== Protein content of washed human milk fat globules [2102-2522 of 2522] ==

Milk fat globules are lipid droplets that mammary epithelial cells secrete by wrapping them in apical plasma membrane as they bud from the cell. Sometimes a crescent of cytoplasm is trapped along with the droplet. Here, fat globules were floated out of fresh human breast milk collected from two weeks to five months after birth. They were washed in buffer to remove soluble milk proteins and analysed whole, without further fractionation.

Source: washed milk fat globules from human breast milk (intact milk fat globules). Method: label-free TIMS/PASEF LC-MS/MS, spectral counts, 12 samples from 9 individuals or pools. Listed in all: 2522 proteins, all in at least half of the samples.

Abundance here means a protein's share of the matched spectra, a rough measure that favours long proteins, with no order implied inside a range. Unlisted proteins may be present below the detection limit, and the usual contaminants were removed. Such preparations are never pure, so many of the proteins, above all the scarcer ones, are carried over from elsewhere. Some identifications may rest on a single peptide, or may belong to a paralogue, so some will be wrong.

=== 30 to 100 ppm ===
gene	protein	known location
ATP1A1/ATP1A3	Sodium/potassium-transporting ATPase subunit alpha-1	cell membrane and basolateral cell membrane
CCT6B	T-complex protein 1 subunit zeta-2	cytoplasm
CEPT1	Choline/ethanolaminephosphotransferase 1	endoplasmic reticulum and nucleus
CHMP2A	Charged multivesicular body protein 2a	late endosome membrane and nucleus
CYSTM1	Cysteine-rich and transmembrane domain-containing protein 1	membrane
DAP	Death-associated protein 1	
GPR108	Protein GPR108	Golgi
HNRNPH3	Heterogeneous nuclear ribonucleoprotein H3	nucleus
HPX	Hemopexin	secreted
KLC3	Kinesin light chain 3	cytoplasm and cytoskeleton
LGALSL	Galectin-related protein	
M6PR	Cation-dependent mannose-6-phosphate receptor	lysosome
NUDT2	Bis(5'-nucleosyl)-tetraphosphatase [asymmetrical]	
PLD2	Phospholipase D2	cell membrane
RNF128	E3 ubiquitin-protein ligase RNF128	cytoplasm and endomembrane system
SEC23IP	SEC23-interacting protein	cytoplasmic vesicle and copii-coated vesicle membrane
TCAF2	TRPM8 channel-associated factor 2	cell membrane
TES	Testin	cytoplasm and cell junction
TMEM30B	Cell cycle control protein 50B	cell membrane
TRAP1	Heat shock protein 75 kDa, mitochondrial	mitochondrion
TRIM4	E3 ubiquitin-protein ligase TRIM4	cytoplasm
TSPAN4	Tetraspanin-4	cell membrane
TSPAN6	Tetraspanin-6	membrane

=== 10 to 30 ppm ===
gene	protein name	known location
ABHD10	Palmitoyl-protein thioesterase ABHD10, mitochondrial	mitochondrion
ABHD4	(Lyso)-N-acylphosphatidylethanolamine lipase	
ACAD9	Complex I assembly factor ACAD9, mitochondrial	mitochondrion
ACADSB	Short/branched chain specific acyl-CoA dehydrogenase, mitochondrial	mitochondrion
ACER3	Alkaline ceramidase 3	endoplasmic reticulum and Golgi
ACP1	Low molecular weight phosphotyrosine protein phosphatase	cytoplasm
ACP2	Lysosomal acid phosphatase	lysosome
AGTRAP	Type-1 angiotensin II receptor-associated protein	endoplasmic reticulum and Golgi
AIG1	Androgen-induced gene 1 protein	cell membrane
AKTIP	AKT-interacting protein	cytoplasm and cell membrane
ALDH6A1	Methylmalonate-semialdehyde/malonate-semialdehyde dehydrogenase [acylating], mitochondrial	mitochondrion
ALG11	GDP-Man:Man(3)GlcNAc(2)-PP-Dol alpha-1,2-mannosyltransferase	endoplasmic reticulum
ALPL	Alkaline phosphatase, tissue-nonspecific isozyme	cell membrane and extracellular vesicle membrane
AP2A1	AP-2 complex subunit alpha-1	cell membrane and membrane
AP2B1	AP-2 complex subunit beta	cell membrane and membrane
APCS	Serum amyloid P-component	secreted
APH1A	Gamma-secretase subunit APH-1A	endoplasmic reticulum and Golgi
APOA2	Apolipoprotein A-II	secreted
APOL1	Apolipoprotein L1	secreted
ARHGAP12	Rho GTPase-activating protein 12	
ARHGAP26	Rho GTPase-activating protein 26	endosome membrane and cytoplasm
ARHGEF2	Rho guanine nucleotide exchange factor 2	cytoplasm and cytoskeleton
ARL6	ADP-ribosylation factor-like protein 6	cell projection and cilium membrane
ARPIN	Arpin	cell projection and lamellipodium
ARRDC1	Arrestin domain-containing protein 1	cell membrane
ASCC3	Activating signal cointegrator 1 complex subunit 3	nucleus and cytoplasm
ASNS	Asparagine synthetase [glutamine-hydrolyzing]	
ATG101	Autophagy-related protein 101	cytoplasm and preautophagosomal structure
ATG3	Ubiquitin-like-conjugating enzyme ATG3	cytoplasm
ATG5	Autophagy protein 5	cytoplasm and preautophagosomal structure membrane
ATL2	Atlastin-2	endoplasmic reticulum
ATP11B	Phospholipid-transporting ATPase IF	recycling endosome membrane and early endosome
ATP13A1	Endoplasmic reticulum transmembrane helix translocase	endoplasmic reticulum
ATP1B3	Sodium/potassium-transporting ATPase subunit beta-3	apical cell membrane and basolateral cell membrane
ATP5F1D	ATP synthase F(1) complex subunit delta, mitochondrial	mitochondrion
ATP6AP1	V-type proton ATPase subunit S1	endoplasmic reticulum and cytoplasmic vesicle
ATP9A	Probable phospholipid-transporting ATPase IIA	early endosome membrane and recycling endosome membrane
BABAM1	BRISC and BRCA1-A complex member 1	cytoplasm and nucleus
BDH1	D-beta-hydroxybutyrate dehydrogenase, mitochondrial	mitochondrion
BID	BH3-interacting domain death agonist	cytoplasm and mitochondrion
BLVRA	Biliverdin reductase A	cytoplasm and cytosol
BOLA2	BolA-like protein 2	cytoplasm and nucleus
BRCC3	Lys-63-specific deubiquitinase BRCC36	nucleus and cytoplasm
C16orf89	UPF0764 protein C16orf89	secreted
C1QTNF1	Complement C1q tumor necrosis factor-related protein 1	secreted
C2CD5	C2 domain-containing protein 5	cytoplasmic vesicle membrane and cytoplasm
C6orf120	UPF0669 protein C6orf120	secreted
C7	Complement component C7	secreted and target cell membrane
C8A	Complement component C8 alpha chain	secreted and target cell membrane
CADPS2	Calcium-dependent secretion activator 2	cytoplasmic vesicle membrane and synapse
CAPN2	Calpain-2 catalytic subunit	cytoplasm and cell membrane
CC2D1A	Coiled-coil and C2 domain-containing protein 1A	cytoplasm and nucleus
CCDC22	Coiled-coil domain-containing protein 22	endosome and cytoplasm
CCDC25	Coiled-coil domain-containing protein 25	cell membrane and endomembrane system
CCDC93	Coiled-coil domain-containing protein 93	early endosome
CCPG1	Cell cycle progression protein 1	cytoplasmic granule membrane
CD58	Lymphocyte function-associated antigen 3	cell membrane
CD74	HLA class II histocompatibility antigen gamma chain	cell membrane and endoplasmic reticulum
CDS2	Phosphatidate cytidylyltransferase 2	endoplasmic reticulum
CEP41	Centrosomal protein of 41 kDa	cytoplasm and cytoskeleton
CEP43	Centrosomal protein 43	cytoplasm and cytoskeleton
CHCHD3	MICOS complex subunit MIC19	mitochondrion and cytoplasm
CHMP2B	Charged multivesicular body protein 2b	cytoplasm and cytosol
CHMP4C	Charged multivesicular body protein 4c	cytoplasm and cytosol
CHORDC1	Cysteine and histidine-rich domain-containing protein 1	
CKAP5	Cytoskeleton-associated protein 5	cytoplasm and cytoskeleton
CLDN23	Claudin-23	cell junction and tight junction
CLDN3	Claudin-3	cell junction and tight junction
CNOT9	CCR4-NOT transcription complex subunit 9	nucleus and cytoplasm
COMMD4	COMM domain-containing protein 4	cytoplasm and nucleus
COMMD7	COMM domain-containing protein 7	cytoplasmic vesicle
COMMD9	COMM domain-containing protein 9	nucleus and cytoplasmic vesicle
COX6C	Cytochrome c oxidase subunit 6C	mitochondrion
CPM	Carboxypeptidase M	cell membrane
CPT2	Carnitine O-palmitoyltransferase 2, mitochondrial	mitochondrion
CRYM	Ketimine reductase mu-crystallin	cytoplasm
CSK	Tyrosine-protein kinase CSK	cytoplasm and cell membrane
CSNK1G3	Casein kinase I isoform gamma-3	cytoplasm
CTSB	Cathepsin B	lysosome and melanosome
CUL3	Cullin-3	nucleus and Golgi
CYC1	Cytochrome c1, heme protein, mitochondrial	mitochondrion
DAPK2	Death-associated protein kinase 2	cytoplasm and cytoplasmic vesicle
DAZAP1	DAZ-associated protein 1	cytoplasm and nucleus
DCTN6	Dynactin subunit 6	cytoplasm and cytoskeleton
DCUN1D1	DCN1-like protein 1	nucleus and cytoplasm
DDHD2	Triacylglycerol hydrolase DDHD2	cytoplasm and cytosol
DDR1	Epithelial discoidin domain-containing receptor 1	cell membrane and secreted
DDX19A/DDX19B	ATP-dependent RNA helicase DDX19A	cytoplasm and nucleus
DECR2	Peroxisomal 2,4-dienoyl-CoA reductase [(3E)-enoyl-CoA-producing]	peroxisome
DIRAS2	GTP-binding protein Di-Ras2	cell membrane
DLAT	Dihydrolipoyllysine-residue acetyltransferase component of pyruvate dehydrogenase complex, mitochondrial	mitochondrion
DNAAF10	Dynein axonemal assembly factor 10	dynein axonemal particle
DNAJC12	DnaJ homolog subfamily C member 12	cytoplasm
DNAJC16	DnaJ homolog subfamily C member 16	endoplasmic reticulum
DOCK1	Dedicator of cytokinesis protein 1	cytoplasm and membrane
DOLPP1	Dolichyldiphosphatase 1	endoplasmic reticulum
DPM3	Dolichol-phosphate mannosyltransferase subunit 3	endoplasmic reticulum
DTD1	D-aminoacyl-tRNA deacylase 1	nucleus and cytoplasm
DUSP22	Dual specificity protein phosphatase 22	cytoplasm
ECI1	Enoyl-CoA delta isomerase 1, mitochondrial	mitochondrion
ECI2	Enoyl-CoA delta isomerase 2	mitochondrion and peroxisome
EIF4E	Eukaryotic translation initiation factor 4E	cytoplasm and p-body
EIPR1	EARP and GARP complex-interacting protein 1	Golgi
ELMO3	Engulfment and cell motility protein 3	cytoplasm
ENAH	Protein enabled homolog	cytoplasm and cytoskeleton
ENPP4	Bis(5'-adenosyl)-triphosphatase ENPP4	cell membrane
EPHB4	Ephrin type-B receptor 4	cell membrane
EPHX4	Epoxide hydrolase 4	membrane
EPN3/EPN1	Epsin-3	cytoplasm and perinuclear region
EPS15	Epidermal growth factor receptor substrate 15	cytoplasm and cell membrane
ETHE1	Persulfide dioxygenase ETHE1, mitochondrial	cytoplasm and nucleus
EXOC7	Exocyst complex component 7	cytoplasm and cytosol
FAIM	Fas apoptotic inhibitory molecule 1	cytoplasm
FAM3B	Protein FAM3B	secreted
FAM3C	Protein FAM3C	secreted and cytoplasmic vesicle
FBXO7	F-box only protein 7	cytoplasm and nucleus
FHOD1	FH1/FH2 domain-containing protein 1	cytoplasm and cytoskeleton
FLNA	Filamin-A	cytoplasm and cell cortex
FUBP3	Far upstream element-binding protein 3	nucleus
GAA	Lysosomal alpha-glucosidase	lysosome
GABARAPL1	Gamma-aminobutyric acid receptor-associated protein-like 1	cytoplasmic vesicle and autophagosome
GAK	Cyclin-G-associated kinase	cytoplasm and perinuclear region
GAMT	Guanidinoacetate N-methyltransferase	
GAPVD1	GTPase-activating protein and VPS9 domain-containing protein 1	membrane and endosome
GBA1	Lysosomal acid glucosylceramidase	lysosome
GGACT	Gamma-glutamylaminecyclotransferase	
GIGYF2	GRB10-interacting GYF protein 2	
GIT1	ARF GTPase-activating protein GIT1	cytoplasm and synapse
GNL1	Guanine nucleotide-binding protein-like 1	
GRN	Progranulin	secreted and lysosome
GSK3B	Glycogen synthase kinase-3 beta	cytoplasm and nucleus
GSTA3	Glutathione S-transferase A3	cytoplasm
H3C15	Histone H3.2	nucleus and chromosome
HES7	Transcription factor HES-7	nucleus
HNRNPDL	Heterogeneous nuclear ribonucleoprotein D-like	nucleus and cytoplasm
HNRNPR	Heterogeneous nuclear ribonucleoprotein R	nucleus and microsome
HOOK1	Protein Hook homolog 1	cytoplasm and cytoskeleton
HS1BP3	HCLS1-binding protein 3	
HTRA2	Serine protease HTRA2, mitochondrial	mitochondrion and endoplasmic reticulum
ICMT	Protein-S-isoprenylcysteine O-methyltransferase	endoplasmic reticulum
IFI16	Gamma-interferon-inducible protein 16	nucleus and cytoplasm
IGBP1	Immunoglobulin-binding protein 1	cytoplasm
IGF2BP2	Insulin-like growth factor 2 mRNA-binding protein 2	nucleus and cytoplasm
IGHV3-33	Immunoglobulin heavy variable 3-33	secreted and cell membrane
IGKV3-11	Immunoglobulin kappa variable 3-11	secreted and cell membrane
IL19	Interleukin-19	secreted
IL7R	Interleukin-7 receptor subunit alpha	cell membrane and secreted
IP6K1	Inositol hexakisphosphate kinase 1	cytoplasm and nucleus
ITGA1	Integrin alpha-1	membrane
IVD	Isovaleryl-CoA dehydrogenase, mitochondrial	mitochondrion
JTB	Protein JTB	membrane and mitochondrion
KCMF1	E3 ubiquitin-protein ligase KCMF1	cytoplasm and late endosome
KCNK6	Potassium channel subfamily K member 6	late endosome membrane and lysosome
KDELR3	ER lumen protein-retaining receptor 3	endoplasmic reticulum and Golgi
KIAA2013	Uncharacterized protein KIAA2013	membrane
KLC2	Kinesin light chain 2	cytoplasm and cytoskeleton
KRTCAP3	Keratinocyte-associated protein 3	membrane
LAMB2	Laminin subunit beta-2	secreted and extracellular space
LAMTOR1	Ragulator complex protein LAMTOR1	lysosome and late endosome membrane
LAMTOR3	Ragulator complex protein LAMTOR3	late endosome membrane
LAMTOR4	Ragulator complex protein LAMTOR4	lysosome
LCMT1	Leucine carboxyl methyltransferase 1	
LEFTY2	Left-right determination factor 2	secreted
LEPROT	Leptin receptor gene-related protein	Golgi and endosome membrane
LMAN2L	VIP36-like protein	endoplasmic reticulum and Golgi
LMBRD1	Lysosomal cobalamin transport escort protein LMBD1	endoplasmic reticulum and lysosome
LPCAT3	Lysophospholipid acyltransferase 5	endoplasmic reticulum
LPIN2	Phosphatidate phosphatase LPIN2	nucleus and cytoplasm
LPP	Lipoma-preferred partner	nucleus and cytoplasm
LSM4	U6 snRNA-associated Sm-like protein LSm4	nucleus
LZTFL1	Leucine zipper transcription factor-like protein 1	cytoplasm
MACROH2A1	Core histone macro-H2A.1	nucleus and chromosome
MAN1A2	Mannosyl-oligosaccharide 1,2-alpha-mannosidase IB	Golgi
MAN2A1	Alpha-mannosidase 2	Golgi
MAP2K3	Dual specificity mitogen-activated protein kinase kinase 3	
MARVELD1	MARVEL domain-containing protein 1	cell membrane and cytoplasm
MBP	Myelin basic protein	myelin membrane and nucleus
MIEN1	Migration and invasion enhancer 1	cytoplasm and cytosol
MINDY1	Ubiquitin carboxyl-terminal hydrolase MINDY-1	
MOB4	MOB-like protein phocein	cytoplasm and perinuclear region
MOSPD2	Motile sperm domain-containing protein 2	endoplasmic reticulum
MOV10	Helicase MOV-10	cytoplasm and p-body
MSI2	RNA-binding protein Musashi homolog 2	cytoplasm
MTCH1	Mitochondrial carrier homolog 1	mitochondrion
MTMR1	Phosphatidylinositol-3-phosphate phosphatase MTMR1	cell membrane and cytoplasm
MTX2	Metaxin-2	mitochondrion
MVB12A	Multivesicular body subunit 12A	cytoplasm and nucleus
NAA50	N-alpha-acetyltransferase 50	cytoplasm and nucleus
NAPB	Beta-soluble NSF attachment protein	membrane
NDUFA11	NADH dehydrogenase [ubiquinone] 1 alpha subcomplex subunit 11	mitochondrion
NDUFA6	NADH dehydrogenase [ubiquinone] 1 alpha subcomplex subunit 6	mitochondrion
NDUFA7	NADH dehydrogenase [ubiquinone] 1 alpha subcomplex subunit 7	mitochondrion
NDUFV1	NADH dehydrogenase [ubiquinone] flavoprotein 1, mitochondrial	mitochondrion
NECAP2	Adaptin ear-binding coat-associated protein 2	cytoplasmic vesicle and clathrin-coated vesicle membrane
NHERF2	Na(+)/H(+) exchange regulatory cofactor NHE-RF2	endomembrane system and nucleus
NIBAN1	Protein Niban 1	cytoplasm and membrane
NIF3L1	NIF3-like protein 1	cytoplasm and nucleus
NIPSNAP1	Protein NipSnap homolog 1	mitochondrion
NIT1	Deaminated glutathione amidase	mitochondrion and cytoplasm
NKIRAS2	NF-kappa-B inhibitor-interacting Ras-like protein 2	cytoplasm
NMI	N-myc-interactor	cytoplasm and nucleus
NOSTRIN	Nostrin	cell membrane and cytoplasmic vesicle
NPDC1	Neural proliferation differentiation and control protein 1	membrane
NR2C2AP	Nuclear receptor 2C2-associated protein	nucleus
NRBP1	Nuclear receptor-binding protein	cytoplasm and cell cortex
NT5C	5'(3')-deoxyribonucleotidase, cytosolic type	cytoplasm
NTPCR	Cancer-related nucleoside-triphosphatase	
NUBP2	Cytosolic Fe-S cluster assembly factor NUBP2	nucleus and cytoplasm
NUDT16	U8 snoRNA-decapping enzyme	nucleus and nucleoplasm
NUDT3	Diphosphoinositol polyphosphate phosphohydrolase 1	cytoplasm and nucleus
P2RY2	P2Y purinoceptor 2	cell membrane
P3H1	Prolyl 3-hydroxylase 1	endoplasmic reticulum and secreted
PANK4	4'-phosphopantetheine phosphatase	cytoplasm
PARVA	Alpha-parvin	cell junction and focal adhesion
PCID2	PCI domain-containing protein 2	cytoplasm and nucleus
PDPK1	3-phosphoinositide-dependent protein kinase 1	cytoplasm and nucleus
PERP	p53 apoptosis effector related to PMP-22	cell junction and desmosome
PEX11G	Peroxisomal membrane protein 11C	peroxisome
PEX13	Peroxisomal membrane protein PEX13	peroxisome
PEX3	Peroxisomal biogenesis factor 3	peroxisome
PFDN2	Prefoldin subunit 2	nucleus and cytoplasm
PFKM	ATP-dependent 6-phosphofructokinase, muscle type	cytoplasm
PGPEP1	Pyroglutamyl-peptidase 1	cytoplasm
PIK3C3	Phosphatidylinositol 3-kinase catalytic subunit type 3	midbody and late endosome
PIP5K1A	Phosphatidylinositol 4-phosphate 5-kinase type-1 alpha	cell membrane and cytoplasm
PIR	Pirin	nucleus and cytoplasm
PKP3	Plakophilin-3	nucleus and cell junction
PLA2G3	Group 3 secretory phospholipase A2	secreted and cell membrane
PLEKHF1	Pleckstrin homology domain-containing family F member 1	nucleus and cytoplasm
PLLP	Plasmolipin	cell membrane and myelin membrane
PLOD3	Multifunctional procollagen lysine hydroxylase and glycosyltransferase LH3	rough endoplasmic reticulum and endoplasmic reticulum
PLXNB3	Plexin-B3	cell membrane
PMPCA	Mitochondrial-processing peptidase subunit alpha	mitochondrion
POFUT2	GDP-fucose protein O-fucosyltransferase 2	endoplasmic reticulum and Golgi
PPIC	Peptidyl-prolyl cis-trans isomerase C	cytoplasm
PPIL1	Peptidyl-prolyl cis-trans isomerase-like 1	nucleus
PPIL3	Peptidyl-prolyl cis-trans isomerase-like 3	
PPM1B	Protein phosphatase 1B	cytoplasm and cytosol
PPM1F	Protein phosphatase 1F	
PPP1R11	E3 ubiquitin-protein ligase PPP1R11	
PPP2R5D	Serine/threonine-protein phosphatase 2A 56 kDa regulatory subunit delta isoform	cytoplasm and nucleus
PPP4R1	Serine/threonine-protein phosphatase 4 regulatory subunit 1	
PPP6R3	Serine/threonine-protein phosphatase 6 regulatory subunit 3	cytoplasm and nucleus
PRKAA2/PRKAA1	5'-AMP-activated protein kinase catalytic subunit alpha-2	cytoplasm and nucleus
PRKAG2	5'-AMP-activated protein kinase subunit gamma-2	
PROCR	Endothelial protein C receptor	membrane
PTDSS1	Phosphatidylserine synthase 1	endoplasmic reticulum
PTDSS2	Phosphatidylserine synthase 2	endoplasmic reticulum
PTK2	Focal adhesion kinase 1	cell junction and focal adhesion
PTPN1	Tyrosine-protein phosphatase non-receptor type 1	endoplasmic reticulum
PTRHD1	Putative peptidyl-tRNA hydrolase PTRHD1	
PYCR1	Pyrroline-5-carboxylate reductase 1, mitochondrial	mitochondrion
QPRT	Nicotinate-nucleotide pyrophosphorylase [carboxylating]	
RAB11FIP1	Rab11 family-interacting protein 1	recycling endosome and cytoplasmic vesicle
RAB43	Ras-related protein Rab-43	cytoplasmic vesicle and phagosome
RAE1	mRNA export factor RAE1	cytoplasm and nucleus
RALGAPB	Ral GTPase-activating protein subunit beta	
RASSF6	Ras association domain-containing protein 6	
RBBP7	Histone-binding protein RBBP7	nucleus
RBKS	Ribokinase	cytoplasm and nucleus
REXO2	Oligoribonuclease, mitochondrial	mitochondrion and cytoplasm
RFFL	E3 ubiquitin-protein ligase rififylin	cytoplasm and cytosol
RHOD	Rho-related GTP-binding protein RhoD	cell membrane and early endosome
RIMOC1	RAB7A-interacting MON1-CCZ1 complex subunit 1	cytoplasm and cytosol
RIPK1	Receptor-interacting serine/threonine-protein kinase 1	cytoplasm and cell membrane
RNASE1	Ribonuclease pancreatic	secreted
RNASEL	2-5A-dependent ribonuclease	cytoplasm and mitochondrion
RNF7	RING-box protein 2	cytoplasm and nucleus
RPE	Ribulose-phosphate 3-epimerase	
RPIA	Ribose-5-phosphate isomerase	
RPL36A/RPL36AL	Large ribosomal subunit protein eL42	cytoplasm
RRAGC/RRAGD	Ras-related GTP-binding protein C	cytoplasm and nucleus
SARAF	Store-operated calcium entry-associated regulatory factor	endoplasmic reticulum
SDF2	Stromal cell-derived factor 2	secreted
SDHB	Succinate dehydrogenase [ubiquinone] iron-sulfur subunit, mitochondrial	mitochondrion
SEC23A	Protein transport protein Sec23A	cytoplasmic vesicle and copii-coated vesicle membrane
SENP8	Sentrin-specific protease 8	
SERPINF1	Pigment epithelium-derived factor	secreted and melanosome
SERPINI1	Neuroserpin	secreted and cytoplasmic vesicle
SFXN1	Sideroflexin-1	mitochondrion
SH3BGRL3	SH3 domain-binding glutamic acid-rich-like protein 3	cytoplasm and cytosol
SIAE	Sialate O-acetylesterase	lysosome and cytoplasm
SLC25A17	Peroxisomal membrane protein PMP34	cytoplasm and peroxisome
SLC25A4	ADP/ATP translocase 1	mitochondrion and membrane
SLC27A1	Long-chain fatty acid transport protein 1	cell membrane and endomembrane system
SLC27A4	Long-chain fatty acid transport protein 4	endoplasmic reticulum
SLC30A2	Proton-coupled zinc antiporter SLC30A2	cytoplasmic vesicle and secretory vesicle membrane
SLC31A1	High affinity copper uptake protein 1	cell membrane and early endosome membrane
SLC35C1	GDP-fucose transporter 1	Golgi
SLC35D1	Nucleotide sugar transporter SLC35D1	endoplasmic reticulum
SLC36A1	Proton-coupled amino acid transporter 1	cell membrane and apical cell membrane
SLC41A3	Solute carrier family 41 member 3	mitochondrion
SLC49A3	Solute carrier family 49 member A3	membrane
SLC50A1	Sugar transporter SWEET1	Golgi and cell membrane
SLC52A2	Solute carrier family 52, riboflavin transporter, member 2	cell membrane
SLC7A1	High affinity cationic amino acid transporter 1	cell membrane
SLPI	Antileukoproteinase	secreted
SMIM11	Small integral membrane protein 11	membrane
SNAPIN	SNARE-associated protein Snapin	membrane and cytoplasm
SNRPE	Small nuclear ribonucleoprotein E	cytoplasm and cytosol
SNRPF	Small nuclear ribonucleoprotein F	cytoplasm and cytosol
SNRPGP15/SNRPG	Putative small nuclear ribonucleoprotein G-like protein 15	nucleus
SNX18	Sorting nexin-18	endomembrane system and endosome membrane
SNX27	Sorting nexin-27	early endosome membrane and cytoplasm
SNX30	Sorting nexin-30	early endosome membrane
SNX8	Sorting nexin-8	early endosome membrane
SOAT1	Sterol O-acyltransferase 1	endoplasmic reticulum
SOD1	Superoxide dismutase [Cu-Zn]	cytoplasm and nucleus
SORD	Sorbitol dehydrogenase	mitochondrion and cell projection
SPINT2	Kunitz-type protease inhibitor 2	cell membrane and cytoplasm
SPTLC1	Serine palmitoyltransferase 1	endoplasmic reticulum
SRP19	Signal recognition particle 19 kDa protein	cytoplasm and nucleus
SRP9	Signal recognition particle 9 kDa protein	cytoplasm
SRR	Serine racemase	
STK11	Serine/threonine-protein kinase STK11	nucleus and cytoplasm
STK38L	Serine/threonine-protein kinase 38-like	cytoplasm and cytoskeleton
STX17	Syntaxin-17	endoplasmic reticulum and smooth endoplasmic reticulum membrane
SULF2	Extracellular sulfatase Sulf-2	endoplasmic reticulum and Golgi
SUN2	SUN domain-containing protein 2	nucleus and endosome membrane
SYT7	Synaptotagmin-7	cell membrane and presynaptic cell membrane
TAPT1	Transmembrane anterior posterior transformation protein 1 homolog	cytoplasm and cytoskeleton
TAX1BP1	Tax1-binding protein 1	cytoplasm and mitochondrion
TAX1BP3	Tax1-binding protein 3	cytoplasm and nucleus
TBC1D8	TBC1 domain family member 8	
TBCA	Tubulin-specific chaperone A	cytoplasm and cytoskeleton
TCN2	Transcobalamin-2	secreted
TGOLN2	Trans-Golgi network integral membrane protein 2	cell membrane and Golgi
TIMP4	Metalloproteinase inhibitor 4	secreted
TIPRL	TIP41-like protein	cytoplasm
TLCD1	TLC domain-containing protein 1	cell membrane
TM7SF2	Delta(14)-sterol reductase TM7SF2	microsome membrane and endoplasmic reticulum
TMBIM6	Bax inhibitor 1	endoplasmic reticulum
TMCO4	Transmembrane and coiled-coil domain-containing protein 4	membrane
TMEM138	Transmembrane protein 138	vacuole and cell projection
TMEM214	Transmembrane protein 214	endoplasmic reticulum
TMEM245	Transmembrane protein 245	membrane
TMEM41A	Transmembrane protein 41A	membrane
TMEM92	Transmembrane protein 92	membrane
TNFRSF14	Tumor necrosis factor receptor superfamily member 14	cell membrane
TOM1L2	TOM1-like protein 2	
TOMM34	Mitochondrial import receptor subunit TOM34	cytoplasm and mitochondrion
TRAPPC1	Trafficking protein particle complex subunit 1	Golgi and endoplasmic reticulum
TRAPPC2/TRAPPC2B	Trafficking protein particle complex subunit 2	cytoplasm and perinuclear region
TRAPPC5	Trafficking protein particle complex subunit 5	Golgi and endoplasmic reticulum
TRAPPC6B	Trafficking protein particle complex subunit 6B	Golgi and endoplasmic reticulum
TRIP4	Activating signal cointegrator 1	nucleus and cytoplasm
TRIP6	Thyroid receptor-interacting protein 6	cytoplasm and cytoskeleton
TRMT112	Multifunctional methyltransferase subunit TRM112-like protein	nucleus and nucleoplasm
TSC22D4	TSC22 domain family protein 4	nucleus and cytoplasm
TSPAN15	Tetraspanin-15	cell membrane and late endosome membrane
TTC38	Tetratricopeptide repeat protein 38	
TTC7B	Tetratricopeptide repeat protein 7B	cytoplasm and cytosol
TUBG1	Tubulin gamma-1 chain	cytoplasm and cytoskeleton
TUSC2	Tumor suppressor candidate 2	
UAP1L1	UDP-N-acetylhexosamine pyrophosphorylase-like protein 1	
UBE3A	Ubiquitin-protein ligase E3A	cytoplasm and nucleus
UBTD1	Ubiquitin domain-containing protein 1	
UFD1	Ubiquitin recognition factor in ER-associated degradation protein 1	nucleus and cytoplasm
UMPS	Uridine 5'-monophosphate synthase	
UQCRB	Cytochrome b-c1 complex subunit 7	mitochondrion
UQCRQ	Cytochrome b-c1 complex subunit 8	mitochondrion
USE1	Vesicle transport protein USE1	endoplasmic reticulum
VAC14	Protein VAC14 homolog	endosome membrane and microsome membrane
VAMP3	Vesicle-associated membrane protein 3	early endosome membrane and recycling endosome membrane
VBP1	Prefoldin subunit 3	cytoplasm and nucleus
VCPIP1	Deubiquitinating protein VCPIP1	nucleus and cytoplasm
VPS26B	Vacuolar protein sorting-associated protein 26B	cytoplasm and membrane
VPS37A	Vacuolar protein sorting-associated protein 37A	late endosome membrane and nucleus
VPS51	Vacuolar protein sorting-associated protein 51 homolog	Golgi and recycling endosome
VSNL1	Visinin-like protein 1	
WASF2	Actin-binding protein WASF2	cytoplasm and cytoskeleton
WFS1	Wolframin	endoplasmic reticulum and cytoplasmic vesicle
XRCC5	X-ray repair cross-complementing protein 5	nucleus and nucleolus
YTHDF1	YTH domain-containing family protein 1	cytoplasm and p-body
YTHDF2	YTH domain-containing family protein 2	cytoplasm and cytosol
ZDHHC3	Palmitoyltransferase ZDHHC3	Golgi
ZDHHC9	Palmitoyltransferase ZDHHC9	endoplasmic reticulum and Golgi
ZFYVE21	Zinc finger FYVE domain-containing protein 21	cell junction and focal adhesion

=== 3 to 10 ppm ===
symbol	description	known location
AGPAT3	1-acyl-sn-glycerol-3-phosphate acyltransferase gamma	endoplasmic reticulum and nucleus
ANG	Angiogenin	secreted and nucleus
BET1	BET1 homolog	endoplasmic reticulum and Golgi
BRI3BP	BRI3-binding protein	mitochondrion
C1RL	Complement C1r subcomponent-like protein	secreted
CLN3	Battenin	lysosome and late endosome
COMMD5	COMM domain-containing protein 5	cytoplasm and nucleus
CRADD	Death domain-containing protein CRADD	cytoplasm and nucleus
ECHDC2	Enoyl-CoA hydratase domain-containing protein 2, mitochondrial	mitochondrion
FNBP1L	Formin-binding protein 1-like	cytoplasm and cytoskeleton
GRK5/GRK6	G protein-coupled receptor kinase 5	cytoplasm and nucleus
INPPL1	Phosphatidylinositol 3,4,5-trisphosphate 5-phosphatase 2	cytoplasm and cytosol
KCTD3	BTB/POZ domain-containing protein KCTD3	cell membrane
LACC1	Purine nucleoside phosphorylase LACC1	cytoplasm and nucleus
NHS	Actin remodeling regulator NHS	apical cell membrane and cell projection
RBX1	E3 ubiquitin-protein ligase RBX1	cytoplasm and nucleus
SLC35B2	Adenosine 3'-phospho 5'-phosphosulfate transporter 1	Golgi
SRA1	Steroid receptor RNA activator 1	nucleus and cytoplasm
TIRAP	Toll/interleukin-1 receptor domain-containing adapter protein	cytoplasm and cell membrane
ZFP36L1	mRNA decay activator protein ZFP36L1	nucleus and cytoplasm